# Glycine max LOC100795966 – Epimerase domain-containing protein

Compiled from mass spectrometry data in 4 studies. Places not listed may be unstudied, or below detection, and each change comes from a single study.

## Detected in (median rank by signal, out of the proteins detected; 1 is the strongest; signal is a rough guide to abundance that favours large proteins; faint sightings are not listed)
• leaf (Glycine max with Tetranychus urticae) — #220 of 840 (1 study)
• leaf — #580 of 1800 (4 studies, 120 to 980)

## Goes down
• Tetranychus urticae infestation (21 days) vs not infested [leaves of soybean plants (Glycine max)]: 5.8x (n=3)